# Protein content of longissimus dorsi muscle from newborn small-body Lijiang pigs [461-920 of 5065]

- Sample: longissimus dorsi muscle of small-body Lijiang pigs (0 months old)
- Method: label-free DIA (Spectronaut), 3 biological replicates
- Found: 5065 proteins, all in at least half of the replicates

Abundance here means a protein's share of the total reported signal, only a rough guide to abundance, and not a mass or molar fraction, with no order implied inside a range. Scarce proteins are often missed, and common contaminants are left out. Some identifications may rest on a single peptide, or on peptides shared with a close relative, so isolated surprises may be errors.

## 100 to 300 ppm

| Gene or accession | Name |
| --- | --- |
| AARS1 | alanyl-tRNA synthetase 1 |
| ABCE1 | ATP binding cassette subfamily E member 1 |
| ACADSB | acyl-CoA dehydrogenase short/branched chain |
| ACO1 | aconitase 1 |
| ACOT13 | acyl-CoA thioesterase 13 |
| ACP1 | acid phosphatase 1 |
| ACSL6 | acyl-CoA synthetase long chain family member 6 |
| ACTR2 | actin related protein 2 |
| ACYP2 | acylphosphatase 2 |
| ADH5 |  |
| ADSL | adenylosuccinate lyase |
| AK3 | adenylate kinase 3 |
| AKAP12 | A-kinase anchoring protein 12 |
| AKR1A1 | aldo-keto reductase family 1 member A1 |
| AKR7A2 | aldo-keto reductase family 7 like (gene/pseudogene) |
| ALDH2 | Aldehyde dehydrogenase, mitochondrial |
| ALDH3A2 | aldehyde dehydrogenase 3 family member A2 |
| ALDH4A1 | aldehyde dehydrogenase 4 family member A1 |
| ALDH6A1 | aldehyde dehydrogenase 6 family member A1 |
| ALDH7A1 | aldehyde dehydrogenase 7 family member A1 |
| AMPD1 | adenosine monophosphate deaminase 1 |
| AMPD3 | adenosine monophosphate deaminase 3 |
| APOH | apolipoprotein H |
| APOO | apolipoprotein O |
| ARL6IP5 | PRA1 family protein 3 |
| ATP1B1 | Sodium/potassium-transporting ATPase subunit beta-1 |
| ATP5MK | ATP synthase membrane subunit k |
| BCAM | basal cell adhesion molecule |
| BCAP31 | B cell receptor associated protein 31 |
| BCAT1 | branched chain amino acid transaminase 1 |
| BCAT2 | branched chain amino acid transaminase 2 |
| BGN | biglycan |
| BLVRB | biliverdin reductase B |
| C1QBP | complement C1q binding protein |
| CACNA1S | calcium voltage-gated channel subunit alpha1 S |
| CACNB1 | calcium voltage-gated channel auxiliary subunit beta 1 |
| CAMK2B | calcium/calmodulin dependent protein kinase II beta |
| CAND2 | cullin associated and neddylation dissociated 2 (putative) |
| CANX | calnexin |
| CAP2 | cyclase associated actin cytoskeleton regulatory protein 2 |
| CAPN1 | calpain 1 |
| CAPN2 | calpain 2 |
| CAST | calpastatin |
| CAT | catalase |
| CAV3 | Caveolin-3 |
| CAVIN2 | caveolae associated protein 2 |
| CAVIN3 | caveolae associated protein 3 |
| CCT7 | chaperonin containing TCP1 subunit 7 |
| CDC37 | cell division cycle 37, HSP90 cochaperone |
| CDC42 | cell division cycle 42 |
| CDH13 | cadherin 13 |
| CDK5RAP1 | CDK5 regulatory subunit associated protein 1 |
| CHCHD10 | coiled-coil-helix-coiled-coil-helix domain containing 10 |
| CHCHD3 | coiled-coil-helix-coiled-coil-helix domain containing 3 |
| CKAP4 | cytoskeleton associated protein 4 |
| CKB | creatine kinase B |
| CLTB | clathrin light chain B |
| CLTC | clathrin heavy chain |
| CMPK1 | UMP-CMP kinase |
| CMYA5 | cardiomyopathy associated 5 |
| CNBP | CCHC-type zinc finger nucleic acid binding protein |
| COL15A1 | collagen type XV alpha 1 chain |
| COL3A1 | collagen type III alpha 1 chain |
| COL5A2 | collagen type V alpha 2 chain |
| COMT | catechol-O-methyltransferase |
| COPS3 | COP9 signalosome subunit 3 |
| COQ7 | coenzyme Q7, hydroxylase |
| COX17 | cytochrome c oxidase copper chaperone COX17 |
| COX6A2 | cytochrome c oxidase subunit 6A2 |
| CPT1B | carnitine palmitoyltransferase 1B |
| CPT2 | carnitine palmitoyltransferase 2 |
| CRAT | carnitine O-acetyltransferase |
| CRYL1 | crystallin lambda 1 |
| CSE1L | chromosome segregation 1 like |
| CSRP1 | cysteine and glycine rich protein 1 |
| CTSK | Cathepsin K |
| CUTA | cutA divalent cation tolerance homolog |
| CYB5R1 | cytochrome b5 reductase 1 |
| CYTB | mitochondrially encoded cytochrome b |
| DAD1 | Dolichyl-diphosphooligosaccharide--protein glycosyltransferase subunit DAD1 |
| DAG1 | dystroglycan 1 |
| DARS1 | aspartyl-tRNA synthetase 1 |
| DCXR | dicarbonyl and L-xylulose reductase |
| DDAH1 | dimethylarginine dimethylaminohydrolase 1 |
| DDAH2 | dimethylarginine dimethylaminohydrolase 2 |
| DDB1 | damage specific DNA binding protein 1 |
| DDHD2 | DDHD domain containing 2 |
| DDOST | dolichyl-diphosphooligosaccharide--protein glycosyltransferase non-catalytic subunit |
| DDX1 | DEAD-box helicase 1 |
| DDX39B | Spliceosome RNA helicase DDX39B |
| DDX49 | DEAD-box helicase 49 |
| DHRS4 | Dehydrogenase/reductase SDR family member 4 |
| DHRS7 | dehydrogenase/reductase 7 |
| DHRS7B | dehydrogenase/reductase 7B |
| DHX9 | DExH-box helicase 9 |
| DNAJB4 | DnaJ heat shock protein family (Hsp40) member B4 |
| DNPEP | aspartyl aminopeptidase |
| DPP4 | Dipeptidyl peptidase 4 |
| DPT | dermatopontin |
| DPYSL3 | dihydropyrimidinase like 3 |
| DPYSL4 | dihydropyrimidinase like 4 |
| DTNA | dystrobrevin alpha |
| DUSP3 | dual specificity phosphatase 3 |
| DYNC1H1 | dynein cytoplasmic 1 heavy chain 1 |
| DYSF | dysferlin |
| EHBP1L1 | EH domain binding protein 1 like 1 |
| EHD1 | EH domain containing 1 |
| EHD3 | EH domain containing 3 |
| EIF1 | eukaryotic translation initiation factor 1 |
| EIF2S1 | Eukaryotic translation initiation factor 2 subunit 1 |
| EIF3A | eukaryotic translation initiation factor 3 subunit A |
| EIF3J | eukaryotic translation initiation factor 3 subunit J |
| EIF4H | eukaryotic translation initiation factor 4H |
| EIF6 | eukaryotic translation initiation factor 6 |
| ELAVL1 | ELAV like RNA binding protein 1 |
| ENO2 | enolase 2 |
| ENSSSCP00000000968.3 | NADH:ubiquinone oxidoreductase subunit A12 |
| ENSSSCP00000001135.4 | guanosine monophosphate reductase |
| ENSSSCP00000001234.3 |  |
| ENSSSCP00000002690.4 |  |
| ENSSSCP00000002696.2 |  |
| ENSSSCP00000003537.3 |  |
| ENSSSCP00000005817.4 |  |
| ENSSSCP00000005924.3 | NADH:ubiquinone oxidoreductase subunit A8 |
| ENSSSCP00000006060.5 |  |
| ENSSSCP00000006369.2 | CYFIP related Rac1 interactor B |
| ENSSSCP00000006587.3 | elongin C |
| ENSSSCP00000006818.4 | transgelin 2 |
| ENSSSCP00000007850.3 |  |
| ENSSSCP00000009602.4 | fibrinogen alpha chain |
| ENSSSCP00000009955.4 |  |
| ENSSSCP00000010300.5 |  |
| ENSSSCP00000010712.5 |  |
| ENSSSCP00000010879.2 |  |
| ENSSSCP00000012018.4 |  |
| ENSSSCP00000012574.4 | eukaryotic translation initiation factor 4A2 |
| ENSSSCP00000014919.3 |  |
| ENSSSCP00000015499.5 | ribosomal protein L27a |
| ENSSSCP00000016481.4 | glutamate-ammonia ligase |
| ENSSSCP00000017058.3 | NADH:ubiquinone oxidoreductase subunit B3 |
| ENSSSCP00000018977.2 | proteasome 20S subunit beta 6 |
| ENSSSCP00000020707.2 | chaperonin containing TCP1 subunit 6A |
| ENSSSCP00000023940.1 | BAF nuclear assembly factor 1 |
| ENSSSCP00000027026.2 |  |
| ENSSSCP00000032339.1 |  |
| ENSSSCP00000033048.1 |  |
| ENSSSCP00000034747.2 |  |
| ENSSSCP00000035267.2 |  |
| ENSSSCP00000035419.3 | alpha-1-B glycoprotein |
| ENSSSCP00000036642.2 |  |
| ENSSSCP00000041085.2 |  |
| ENSSSCP00000041408.2 |  |
| ENSSSCP00000043342.1 |  |
| ENSSSCP00000044127.1 | phosphoglycerate mutase 1 |
| ENSSSCP00000046445.2 |  |
| ENSSSCP00000046769.1 |  |
| ENSSSCP00000046787.2 | S-phase kinase associated protein 1 |
| ENSSSCP00000047155.1 |  |
| ENSSSCP00000048226.2 | NADH:ubiquinone oxidoreductase subunit V3 |
| ENSSSCP00000049211.3 |  |
| ENSSSCP00000050515.1 |  |
| ENSSSCP00000050686.3 | Thy-1 cell surface antigen |
| ENSSSCP00000051629.2 |  |
| ENSSSCP00000051643.3 |  |
| ENSSSCP00000052221.1 | ribosomal protein L30 |
| ENSSSCP00000052683.2 |  |
| ENSSSCP00000052685.1 | NADH:ubiquinone oxidoreductase core subunit S7 |
| ENSSSCP00000053459.2 |  |
| ENSSSCP00000054427.1 | DEAD-box helicase 17 |
| ENSSSCP00000056255.3 |  |
| ENSSSCP00000056639.1 | cytochrome c oxidase subunit 7B |
| ENSSSCP00000057144.2 | ribosomal protein L7a |
| ENSSSCP00000057639.3 |  |
| ENSSSCP00000060687.1 |  |
| ENSSSCP00000064207.1 |  |
| ENSSSCP00000066328.2 | ribosomal protein L18 |
| ENSSSCP00000068609.1 |  |
| ENSSSCP00000069616.1 | guanosine monophosphate reductase |
| ENSSSCP00000070241.1 |  |
| ENSSSCP00000072043.2 |  |
| ENSSSCP00000074830.1 |  |
| ENSSSCP00000075205.1 |  |
| ENSSSCP00000075620.1 |  |
| ENSSSCP00000076245.1 |  |
| ENSSSCP00000076870.1 |  |
| ENSSSCP00000077696.1 | ribosomal protein L9 |
| ENSSSCP00000078011.1 |  |
| ENSSSCP00000078091.1 |  |
| ENSSSCP00000078560.1 |  |
| ENSSSCP00000078835.1 |  |
| ENSSSCP00000078935.1 |  |
| ENSSSCP00000079120.1 |  |
| ENSSSCP00000079413.1 |  |
| ENSSSCP00000081329.1 | sarcoglycan gamma |
| EPRS1 | glutamyl-prolyl-tRNA synthetase 1 |
| ERP29 | endoplasmic reticulum protein 29 |
| ESD | S-formylglutathione hydrolase |
| EZR | ezrin |
| FAM114A1 | family with sequence similarity 114 member A1 |
| FBL | fibrillarin |
| FERMT2 | FERM domain containing kindlin 2 |
| FGB | fibrinogen beta chain |
| FILIP1L | filamin A interacting protein 1 like |
| FIS1 | fission, mitochondrial 1 |
| FLNA | filamin A |
| FLOT1 | Flotillin-1 |
| FLOT2 | flotillin 2 |
| FN1 | fibronectin 1 |
| FUBP1 | far upstream element binding protein 1 |
| FUNDC2 | FUN14 domain-containing protein 2 |
| FXR1 | FMR1 autosomal homolog 1 |
| GALM | galactose mutarotase |
| GC | GC vitamin D binding protein |
| GLRX3 | glutaredoxin 3 |
| GNAI2 | G protein subunit alpha i2 |
| GNB1 | G protein subunit beta 1 |
| GPC1 | glypican 1 |
| GPD2 | glycerol-3-phosphate dehydrogenase 2 |
| GRB2 | growth factor receptor bound protein 2 |
| GRHPR | glyoxylate and hydroxypyruvate reductase |
| GSTO1 | Glutathione S-transferase omega-1 |
| GSTZ1 | glutathione S-transferase zeta 1 |
| H2AZ2 | H2A.Z variant histone 2 |
| HDGF | heparin binding growth factor |
| HHATL | hedgehog acyltransferase like |
| HMGN3 | high mobility group nucleosomal binding domain 3 |
| HNRNPC | heterogeneous nuclear ribonucleoprotein C |
| HNRNPDL | heteroous nuclear ribonucleoprotein D like |
| HNRNPH1 | heteroous nuclear ribonucleoprotein H1 |
| HNRNPH3 | heteroous nuclear ribonucleoprotein H3 |
| HNRNPL | heterogeneous nuclear ribonucleoprotein L |
| HNRNPM | heteroous nuclear ribonucleoprotein M |
| HSPA4 | heat shock protein family A (Hsp70) member 4 |
| HSPB8 | heat shock protein family B (small) member 8 |
| HSPG2 | heparan sulfate proteoglycan 2 |
| HYI | hydroxypyruvate isomerase (putative) |
| IDH1 | isocitrate dehydrogenase (NADP(+)) 1 |
| IDH3B | isocitrate dehydrogenase (NAD(+)) 3 non-catalytic subunit beta |
| IDH3G | isocitrate dehydrogenase (NAD(+)) 3 non-catalytic subunit gamma |
| ILF2 | interleukin enhancer binding factor 2 |
| ILF3 | interleukin enhancer binding factor 3 |
| ILK | integrin linked kinase |
| IMPA1 | inositol monophosphatase 1 |
| ITGB1 | integrin subunit beta 1 |
| ITIH4 | inter-alpha-trypsin inhibitor heavy chain 4 |
| ITPR1 | inositol 1,4,5-trisphosphate receptor type 1 |
| JCHAIN | joining chain of multimeric IgA and IgM |
| JPH1 | junctophilin 1 |
| JSRP1 | junctional sarcoplasmic reticulum protein 1 |
| KHSRP | KH-type splicing regulatory protein |
| KPNA3 | karyopherin subunit alpha 3 |
| KPNA4 | karyopherin subunit alpha 4 |
| KPNB1 | karyopherin subunit beta 1 |
| KYAT3 | kynurenine aminotransferase 3 |
| LALBA | Alpha-lactalbumin |
| LAMA4 | laminin subunit alpha 4 |
| LAMB2 | laminin subunit beta 2 |
| LARS2 | leucyl-tRNA synthetase 2, mitochondrial |
| LASP1 | LIM and SH3 protein 1 |
| LETMD1 | LETM1 domain containing 1 |
| LIMCH1 | LIM and calponin homology domains 1 |
| LMAN2 | lectin, mannose binding 2 |
| LONP1 | lon peptidase 1, mitochondrial |
| LRPPRC | leucine rich pentatricopeptide repeat containing |
| LTA4H | leukotriene A4 hydrolase |
| LZIC | leucine zipper and CTNNBIP1 domain containing |
| MAN1A1 | mannosidase alpha class 1A member 1 |
| MAP3K20 | mitogen-activated protein kinase kinase kinase 20 |
| MATR3 | matrin 3 |
| MBP | myelin basic protein |
| MECR | mitochondrial trans-2-enoyl-CoA reductase |
| MICOS13 | mitochondrial contact site and cristae organizing system subunit 13 |
| MLIP | muscular LMNA interacting protein |
| MON1A | MON1 homolog A, secretory trafficking associated |
| MPC2 | mitochondrial pyruvate carrier 2 |
| MRPL12 | mitochondrial ribosomal protein L12 |
| MT-ATP6 | ATP synthase F(0) complex subunit a |
| MT-ATP8 | ATP synthase F(0) complex subunit 8 |
| MT-CO3 | Cytochrome c oxidase subunit 3 |
| MTX2 | Metaxin-2 |
| MYBPH | myosin binding protein H |
| MYH11 | myosin heavy chain 11 |
| MYH14 | myosin heavy chain 14 |
| MYH9 | myosin heavy chain 9 |
| MYPN | myopalladin |
| NAP1L4 | nucleosome assembly protein 1 like 4 |
| NAXE | NAD(P)HX epimerase |
| NDUFA6 | NADH:ubiquinone oxidoreductase subunit A6 |
| NDUFA7 | NADH:ubiquinone oxidoreductase subunit A7 |
| NDUFB4 | NADH:ubiquinone oxidoreductase subunit B4 |
| NDUFB9 | NADH:ubiquinone oxidoreductase subunit B9 |
| NDUFS5 | NADH:ubiquinone oxidoreductase subunit S5 |
| NDUFS6 | NADH:ubiquinone oxidoreductase subunit S6 |
| NDUFS8 | NADH:ubiquinone oxidoreductase core subunit S8 |
| NEFL | neurofilament light chain |
| NES | nestin |
| NFIL3 | nuclear factor, interleukin 3 regulated |
| NONO | non-POU domain containing octamer binding |
| NPEPPS | aminopeptidase puromycin sensitive |
| NPM1 | nucleophosmin 1 |
| P4HB | prolyl 4-hydroxylase subunit beta |
| PABPC4 | poly(A) binding protein cytoplasmic 4 |
| PAFAH1B1 | platelet activating factor acetylhydrolase 1b regulatory subunit 1 |
| PAFAH1B2 | platelet activating factor acetylhydrolase 1b catalytic subunit 2 |
| PCYOX1 | prenylcysteine oxidase 1 |
| PDCD5 | programmed cell death 5 |
| PDCD6IP | programmed cell death 6 interacting protein |
| PDHX | pyruvate dehydrogenase complex component X |
| PDIA4 | protein disulfide isomerase family A member 4 |
| PDIA6 | protein disulfide isomerase family A member 6 |
| PDLIM1 | PDZ and LIM domain 1 |
| PFDN2 | prefoldin subunit 2 |
| PGAM5 | PGAM family member 5, mitochondrial serine/threonine protein phosphatase |
| PGM5 | phosphoglucomutase 5 |
| PGRMC1 | Membrane-associated progesterone receptor component 1 |
| PGRMC2 | progesterone receptor membrane component 2 |
| PHKB | phosphorylase kinase regulatory subunit beta |
| PLCH1 | phospholipase C eta 1 |
| PLS3 | plastin 3 |
| PMP2 | Myelin P2 protein |
| POSTN | periostin |
| PPP1CB | Serine/threonine-protein phosphatase PP1-beta catalytic subunit |
| PPP1R12C | protein phosphatase 1 regulatory subunit 12C |
| PPP1R3A | protein phosphatase 1 regulatory subunit 3A |
| PPP2CA | Serine/threonine-protein phosphatase 2A catalytic subunit alpha isoform |
| PPP2R1A | protein phosphatase 2 scaffold subunit Aalpha |
| PPP3CA | protein phosphatase 3 catalytic subunit alpha |
| PRKACA | protein kinase cAMP-activated catalytic subunit alpha |
| PRKAR1A | protein kinase cAMP-dependent type I regulatory subunit alpha |
| PRKAR2A | protein kinase cAMP-dependent type II regulatory subunit alpha |
| PRMT1 | protein arginine methyltransferase 1 |
| PRMT5 | protein arginine methyltransferase 5 |
| PRXL2B | Prostamide/prostaglandin F synthase |
| PSAP | prosaposin |
| PSMA4 | proteasome 20S subunit alpha 4 |
| PSMA5 | proteasome 20S subunit alpha 5 |
| PSMA6 | proteasome 20S subunit alpha 6 |
| PSMB1 | proteasome 20S subunit beta 1 |
| PSMC2 | proteasome 26S subunit, ATPase 2 |
| PSMC3 | proteasome 26S subunit, ATPase 3 |
| PSMC5 | 26S proteasome regulatory subunit 8 |
| PSMC6 | proteasome 26S subunit, ATPase 6 |
| PSMD11 | proteasome 26S subunit, non-ATPase 11 |
| PTBP1 | polypyrimidine tract binding protein 1 |
| PTGES3 | prostaglandin E synthase 3 |
| PTGR2 | prostaglandin reductase 2 |
| QDPR | quinoid dihydropteridine reductase |
| RAB10 | RAB10, member RAS onco family |
| RAB14 | RAB14, member RAS onco family |
| RAB18 | RAB18, member RAS onco family |
| RAB2A | RAB2A, member RAS onco family |
| RAB5A | Ras-related protein Rab-5A |
| RAC1 | Rac family small GTPase 1 |
| RACGAP1 | Rac GTPase activating protein 1 |
| RALA | RAS like proto-oncogene A |
| RANBP1 | RAN binding protein 1 |
| RDX | radixin |
| REEP5 | receptor accessory protein 5 |
| RNH1 | ribonuclease/angiogenin inhibitor 1 |
| RPL10A | ribosomal protein L10a |
| RPL11 | ribosomal protein L11 |
| RPL15 | ribosomal protein L15 |
| RPL23 | Large ribosomal subunit protein uL14 |
| RPL23A | ribosomal protein L23a |
| RPL27 | Large ribosomal subunit protein eL27 |
| RPL31 | Large ribosomal subunit protein eL31 |
| RPL32 | Large ribosomal subunit protein eL32 |
| RPL34 | Large ribosomal subunit protein eL34 |
| RPL35 | Large ribosomal subunit protein uL29 |
| RPL3L | ribosomal protein L3 like |
| RPL6 | Large ribosomal subunit protein eL6 |
| RPN1 | ribophorin I |
| RPN2 | ribophorin II |
| RPS10 | ribosomal protein S10 |
| RPS11 | ribosomal protein S11 |
| RPS12 | Small ribosomal subunit protein eS12 |
| RPS13 | ribosomal protein S13 |
| RPS15A | ribosomal protein S15a |
| RPS18 | Small ribosomal subunit protein uS13 |
| RPS19 | ribosomal protein S19 |
| RPS20 | ribosomal protein S20 |
| RPS21 | Small ribosomal subunit protein eS21 |
| RPS25 | ribosomal protein S25 |
| RPS26 | ribosomal protein S26 |
| RPS3A | ribosomal protein S3A |
| RPS4X | ribosomal protein S4 X-linked |
| RPS5 | ribosomal protein S5 |
| RPS6 | ribosomal protein S6 |
| RPS9 | ribosomal protein S9 |
| RSU1 | Ras suppressor protein 1 |
| RTCB | RNA 2',3'-cyclic phosphate and 5'-OH ligase |
| RTRAF | RNA transcription, translation and transport factor |
| RUVBL1 | RuvB like AAA ATPase 1 |
| S100A10 | S100 calcium binding protein A10 |
| S100A11 | Protein S100-A11 |
| SAMM50 | SAMM50 sorting and assembly machinery component |
| SAR1B | secretion associated Ras related GTPase 1B |
| SARNP | SAP domain containing ribonucleoprotein |
| SELENBP1 | selenium binding protein 1 |
| SEPTIN2 | septin 2 |
| SERBP1 | SERPINE1 mRNA binding protein 1 |
| SERPINC1 | serpin family C member 1 |
| SERPINF1 | serpin family F member 1 |
| SFPQ | splicing factor proline and glutamine rich |
| SGCA | sarcoglycan alpha |
| SGCD | sarcoglycan delta |
| SH2D3C | SH2 domain containing 3C |
| SLC25A20 | solute carrier family 25 member 20 |
| SLC4A1 | solute carrier family 4 member 1 |
| SMYD1 | SET and MYND domain containing 1 |
| SNRPD2 | small nuclear ribonucleoprotein D2 polypeptide |
| SNRPG | small nuclear ribonucleoprotein polypeptide G |
| SNTA1 | syntrophin alpha 1 |
| SNTB1 | syntrophin beta 1 |
| SPAG8 | sperm associated antigen 8 |
| SPR | sepiapterin reductase |
| SPTB | spectrin beta, erythrocytic |
| SRSF1 | Serine/arginine-rich splicing factor 1 |
| SRSF4 | serine and arginine rich splicing factor 4 |
| STOM | stomatin |
| SUB1 | SUB1 regulator of transcription |
| SUCLG2 | succinate-CoA ligase GDP-forming subunit beta |
| SUMO2 | Small ubiquitin-related modifier 2 |
| SVIL | supervillin |
| SYNE3 | spectrin repeat containing nuclear envelope family member 3 |
| SYNPO | synaptopodin |
| SYPL2 | synaptophysin like 2 |
| TALDO1 | Transaldolase |
| TCP1 | t-complex 1 |
| TFG | trafficking from ER to golgi regulator |
| TGFBI | transforming growth factor beta induced |
| THBS1 | thrombospondin 1 |
| THBS4 | thrombospondin 4 |
| THOP1 | thimet oligopeptidase 1 |
| THYN1 | thymocyte nuclear protein 1 |
| TKT | transketolase |
| TLN2 | talin 2 |
| TMEM38A | transmembrane protein 38A |
| TMEM65 | transmembrane protein 65 |
| TMOD1 | tropomodulin 1 |
| TMSB10 | Thymosin beta-10 |
| TNS1 | tensin 1 |
| TNXB | tenascin XB |
| TPR | translocated promoter region, nuclear basket protein |
| TPT1 | tumor protein, translationally-controlled 1 |
| TRDN | triadin |
| TST | thiosulfate sulfurtransferase |
| TTLL3 | tubulin tyrosine ligase like 3 |
| TUBA8 | tubulin alpha 8 |
| TXLNB | taxilin beta |
| TXNDC17 | thioredoxin domain containing 17 |
| UNC45B | unc-45 myosin chaperone B |
| UQCR11 | ubiquinol-cytochrome c reductase, complex III subunit XI |
| UQCRQ | ubiquinol-cytochrome c reductase complex III subunit VII |
| USO1 | USO1 vesicle transport factor |
| USP5 | ubiquitin specific peptidase 5 |
| VPS4A | vacuolar protein sorting 4 homolog A |
| YBX1 | Y-box binding protein 1 |
| YWHAH | tyrosine 3-monooxygenase/tryptophan 5-monooxygenase activation protein eta |
| YWHAQ | tyrosine 3-monooxygenase/tryptophan 5-monooxygenase activation protein theta |